## LOC_Os12g37650 (Expressed protein), Oryza sativa

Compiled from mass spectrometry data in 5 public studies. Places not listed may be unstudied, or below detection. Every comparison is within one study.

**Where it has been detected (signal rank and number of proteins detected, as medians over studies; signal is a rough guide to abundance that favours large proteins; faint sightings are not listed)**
shoot — rank 780 of 4300 (1 study)
shoot (Oryza sativa with Rhizoctonia solani) — rank 880 of 4300 (1 study)
leaf — rank 1500 of 6200 (3 studies, 1200 to 5600)

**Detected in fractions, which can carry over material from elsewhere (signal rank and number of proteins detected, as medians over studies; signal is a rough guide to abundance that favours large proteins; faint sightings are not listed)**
leaf, plasma membrane — rank 45 of 2000 (1 study)
etiolated seedling, plasma membrane — rank 87 of 1500 (1 study)
leaf sheath, plasma membrane — rank 320 of 1900 (1 study)
shoot, extracellular vesicles — rank 490 of 3900 (1 study)
shoot, extracellular vesicles (Oryza sativa with Rhizoctonia solani) — rank 680 of 3300 (1 study)